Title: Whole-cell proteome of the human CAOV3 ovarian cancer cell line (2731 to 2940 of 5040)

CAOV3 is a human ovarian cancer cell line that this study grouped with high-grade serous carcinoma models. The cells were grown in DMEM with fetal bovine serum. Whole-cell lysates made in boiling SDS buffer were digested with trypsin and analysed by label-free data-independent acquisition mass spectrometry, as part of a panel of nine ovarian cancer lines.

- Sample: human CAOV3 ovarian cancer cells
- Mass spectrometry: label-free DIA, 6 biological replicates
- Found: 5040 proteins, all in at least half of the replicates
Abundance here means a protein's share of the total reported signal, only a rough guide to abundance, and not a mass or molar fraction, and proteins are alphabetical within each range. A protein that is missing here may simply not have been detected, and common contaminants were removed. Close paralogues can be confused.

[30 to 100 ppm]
Gene	Protein
AASDHPPT	L-aminoadipate-semialdehyde dehydrogenase-phosphopantetheinyl transferase
ABCC1	Multidrug resistance-associated protein 1
ACBD5	Acyl-CoA-binding domain-containing protein 5
ACO1	Cytoplasmic aconitate hydratase
ACTR1A	Alpha-centractin
ADAM10	Disintegrin and metalloproteinase domain-containing protein 10
AK3	GTP:AMP phosphotransferase AK3, mitochondrial
AKR1C2/AKR1C1	Aldo-keto reductase family 1 member C2
ALDH1L1/ALDH1L2	Cytosolic 10-formyltetrahydrofolate dehydrogenase
AP2A2	AP-2 complex subunit alpha-2
AP3S1	AP-3 complex subunit sigma-1
AQR	RNA helicase aquarius
ARFIP1	Arfaptin-1
ARHGAP5	Rho GTPase-activating protein 5
ARHGEF5	Rho guanine nucleotide exchange factor 5
ARL6IP4	ADP-ribosylation factor-like protein 6-interacting protein 4
ARPC1A	Actin-related protein 2/3 complex subunit 1A
ARPP19	cAMP-regulated phosphoprotein 19
ARVCF	Splicing regulator ARVCF
ASL	Argininosuccinate lyase
ATG16L1	Autophagy-related protein 16-1
ATP2B1	Plasma membrane calcium-transporting ATPase 1
ATP6V0A2	V-type proton ATPase 116 kDa subunit a 2
AVL9	Late secretory pathway protein AVL9 homolog
BCAS2	Pre-mRNA-splicing factor SPF27
BRD1	Bromodomain-containing protein 1
BRK1	Protein BRICK1
CA2	Carbonic anhydrase 2
CD99	CD99 antigen
CDA	Cytidine deaminase
CDC23	Cell division cycle protein 23 homolog
CDH3	Cadherin-3
CHAMP1	Chromosome alignment-maintaining phosphoprotein 1
CHID1	Chitinase domain-containing protein 1
CLP1	Polyribonucleotide 5'-hydroxyl-kinase Clp1
COMT	Catechol O-methyltransferase
COPS7A	COP9 signalosome complex subunit 7a
CST3	Cystatin-C
CYP2S1	Cytochrome P450 2S1
DAP	Death-associated protein 1
DBR1	Lariat debranching enzyme
DCAF13	DDB1- and CUL4-associated factor 13
DCAF7	DDB1- and CUL4-associated factor 7
DCLK1	Serine/threonine-protein kinase DCLK1
DCLK2	Serine/threonine-protein kinase DCLK2
DDX39B	Spliceosome RNA helicase DDX39B
DDX41	Probable ATP-dependent RNA helicase DDX41
DDX50	ATP-dependent RNA helicase DDX50
DMAP1	DNA methyltransferase 1-associated protein 1
DNAJC7	DnaJ homolog subfamily C member 7
DYSF	Dysferlin
EI24	Etoposide-induced protein 2.4 homolog
EIF1	Eukaryotic translation initiation factor 1
EIF4G3	Eukaryotic translation initiation factor 4 gamma 3
ENDOD1	Endonuclease domain-containing 1 protein
EPS15	Epidermal growth factor receptor substrate 15
EVPL	Envoplakin
FAM120C	Constitutive coactivator of PPAR-gamma-like protein 2
FAM162A	Protein FAM162A
FAM50A	Protein FAM50A
FAM83H	Protein FAM83H
FBXO22	F-box only protein 22
FIP1L1	Pre-mRNA 3'-end-processing factor FIP1
FOXK1	Forkhead box protein K1
FSD1	Fibronectin type III and SPRY domain-containing protein 1
GABPA	GA-binding protein alpha chain
GATAD2B	Transcriptional repressor p66-beta
GBP1	Guanylate-binding protein 1
GEMIN5	Gem-associated protein 5
GGPS1	Geranylgeranyl pyrophosphate synthase
GOLGA2	Golgin subfamily A member 2
GOPC	Golgi-associated PDZ and coiled-coil motif-containing protein
GTF2F1	General transcription factor IIF subunit 1
GTPBP1	GTP-binding protein 1
HCCS	Holocytochrome c-type synthase
HDHD2	Haloacid dehalogenase-like hydrolase domain-containing protein 2
HIBADH	3-hydroxyisobutyrate dehydrogenase, mitochondrial
HIGD1A	HIG1 domain family member 1A, mitochondrial
IAH1	Isoamyl acetate-hydrolyzing esterase 1 homolog
IFIT1	Antiviral innate immune response effector IFIT1
IRF2BPL	Probable E3 ubiquitin-protein ligase IRF2BPL
ITGA2	Integrin alpha-2
ITPR3	Inositol 1,4,5-trisphosphate-gated calcium channel ITPR3
KATNA1	Katanin p60 ATPase-containing subunit A1
KIF16B	Kinesin-like protein KIF16B
KLC2	Kinesin light chain 2
KLC4	Kinesin light chain 4
KPNA4	Importin subunit alpha-3
L1RE1	LINE-1 retrotransposable element ORF1 protein
LMAN2L	VIP36-like protein
LRRC57	Leucine-rich repeat-containing protein 57
MAP3K4	Mitogen-activated protein kinase kinase kinase 4
MAP7D1	MAP7 domain-containing protein 1
MCCC1	Methylcrotonoyl-CoA carboxylase subunit alpha, mitochondrial
MDC1	Mediator of DNA damage checkpoint protein 1
MDN1	Midasin
MRPL13	Large ribosomal subunit protein uL13m
MRPL2	Large ribosomal subunit protein uL2m
MRPL44	Large ribosomal subunit protein mL44
MRPS11	Small ribosomal subunit protein uS11m
MYL9	Myosin regulatory light polypeptide 9
MYLK	Myosin light chain kinase, smooth muscle
MZT2A	Mitotic-spindle organizing protein 2A
NAT14	Probable N-acetyltransferase 14
NCK2	Cytoplasmic protein NCK2
NDUFAF3	NADH dehydrogenase [ubiquinone] 1 alpha subcomplex assembly factor 3
NDUFAF7	Protein arginine methyltransferase NDUFAF7, mitochondrial
NDUFB5	NADH dehydrogenase [ubiquinone] 1 beta subcomplex subunit 5, mitochondrial
NELFA	Negative elongation factor A
NOP14	Nucleolar protein 14
NPEPL1	Probable aminopeptidase NPEPL1
NPM3	Nucleoplasmin-3
NRBP1	Nuclear receptor-binding protein
NT5C3A	Cytosolic 5'-nucleotidase 3A
NTPCR	Cancer-related nucleoside-triphosphatase
NUBP2	Cytosolic Fe-S cluster assembly factor NUBP2
NUDT16L1	Tudor-interacting repair regulator protein
NUFIP2	FMR1-interacting protein NUFIP2
NUMB	Protein numb homolog
NUP133	Nuclear pore complex protein Nup133
NXT2	NTF2-related export protein 2
OCLN	Occludin
PAK1IP1	p21-activated protein kinase-interacting protein 1
PBRM1	Protein polybromo-1
PHAX	Phosphorylated adapter RNA export protein
PHLDB2	Pleckstrin homology-like domain family B member 2
PHYKPL	5-phosphohydroxy-L-lysine phospho-lyase
PITPNM1	Membrane-associated phosphatidylinositol transfer protein 1
PKN1	Serine/threonine-protein kinase N1
PKP2	Plakophilin-2
PLPP2	Phospholipid phosphatase 2
POP1	Ribonucleases P/MRP protein subunit POP1
PPIL3	Peptidyl-prolyl cis-trans isomerase-like 3
PPIL4	Peptidyl-prolyl cis-trans isomerase-like 4
PPP1R9B	Neurabin-2
PRRC1	Protein PRRC1
PTS	6-pyruvoyl tetrahydrobiopterin synthase
PXN	Paxillin
RAF1	RAF proto-oncogene serine/threonine-protein kinase
RAP1A	Ras-related protein Rap-1A
RBM3	RNA-binding protein 3
RCN2	Reticulocalbin-2
RCN3	Reticulocalbin-3
RHOG	Rho-related GTP-binding protein RhoG
RIOX1	Ribosomal oxygenase 1
RMDN1	Regulator of microtubule dynamics protein 1
RO60	RNA-binding protein RO60
ROCK1	Rho-associated protein kinase 1
RPS6KB1	Ribosomal protein S6 kinase beta-1
RPTOR	Regulatory-associated protein of mTOR
RRM2	Ribonucleoside-diphosphate reductase subunit M2
RRP1B	Ribosomal RNA processing protein 1 homolog B
RXRB	Retinoic acid receptor RXR-beta
SAP30BP	SAP30-binding protein
SCFD1	Sec1 family domain-containing protein 1
SCRN2	Secernin-2
SECTM1	Secreted and transmembrane protein 1
SH3GL1	Endophilin-A2
SLC16A1	Monocarboxylate transporter 1
SLK	STE20-like serine/threonine-protein kinase
SMARCA2/SMARCA4	SWI/SNF-related matrix-associated actin-dependent regulator of chromatin subfamily A member 2
SMARCA4	SWI/SNF-related matrix-associated actin-dependent regulator of chromatin subfamily A member 4
SMARCD1	SWI/SNF-related matrix-associated actin-dependent regulator of chromatin subfamily D member 1
SMU1	WD40 repeat-containing protein SMU1
SMYD5	Protein-lysine N-trimethyltransferase SMYD5
SNAPIN	SNARE-associated protein Snapin
SNF8	Vacuolar-sorting protein SNF8
SOWAHC	Ankyrin repeat domain-containing protein SOWAHC
SP100	Nuclear autoantigen Sp-100
SPIN1	Spindlin-1
SRRM1	Serine/arginine repetitive matrix protein 1
STEAP3	Metalloreductase STEAP3
STT3B	Dolichyl-diphosphooligosaccharide--protein glycosyltransferase subunit STT3B
SUMF1	Formylglycine-generating enzyme
SYNJ2BP	Synaptojanin-2-binding protein
TAP2	Antigen peptide transporter 2
TCF12	Transcription factor 12
TDP2	Tyrosyl-DNA phosphodiesterase 2
TGOLN2	Trans-Golgi network integral membrane protein 2
THG1L	Probable tRNA(His) guanylyltransferase
TIMM9	Mitochondrial import inner membrane translocase subunit Tim9
TIPRL	TIP41-like protein
TKFC	Triokinase/FMN cyclase
TMEM11	Transmembrane protein 11, mitochondrial
TMEM147	BOS complex subunit TMEM147
TMEM30A	Cell cycle control protein 50A
TMEM63A	Mechanosensitive cation channel TMEM63A
TMF1	TATA element modulatory factor
TMUB1	Transmembrane and ubiquitin-like domain-containing protein 1
TRIM16	Tripartite motif-containing protein 16
TRIM47	E3 ubiquitin-protein ligase TRIM47
TUBG1	Tubulin gamma-1 chain
TUBGCP3	Gamma-tubulin complex component 3
U2AF1	Splicing factor U2AF 35 kDa subunit
UACA	Uveal autoantigen with coiled-coil domains and ankyrin repeats
UBA5	Ubiquitin-like modifier-activating enzyme 5
UFC1	Ubiquitin-fold modifier-conjugating enzyme 1
UQCC1	Ubiquinol-cytochrome c reductase complex assembly factor 1
USP19	Ubiquitin carboxyl-terminal hydrolase 19
USP47	Ubiquitin carboxyl-terminal hydrolase 47
UTP3	Something about silencing protein 10
VARS2	Valine--tRNA ligase, mitochondrial
VPS25	Vacuolar protein-sorting-associated protein 25
VPS4A	Vacuolar protein sorting-associated protein 4A
VPS52	Vacuolar protein sorting-associated protein 52 homolog
WAPL	Wings apart-like protein homolog
WDR3	WD repeat-containing protein 3
YIPF5	Protein YIPF5
ZC3H15	Zinc finger CCCH domain-containing protein 15
ZC3H4	Zinc finger CCCH domain-containing protein 4